Fjoh_1738 Malate synthase in Flavobacterium johnsoniae

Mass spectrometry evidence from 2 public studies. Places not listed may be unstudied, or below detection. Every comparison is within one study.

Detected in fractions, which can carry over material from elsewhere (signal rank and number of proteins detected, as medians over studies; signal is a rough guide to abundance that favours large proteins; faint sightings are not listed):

cultured cells, soluble fraction  #290 of 2400 (1 study)
cultured cells, outer membrane  #370 of 1800 (1 study)
cultured cells, culture medium  #320 of 1200 (1 study)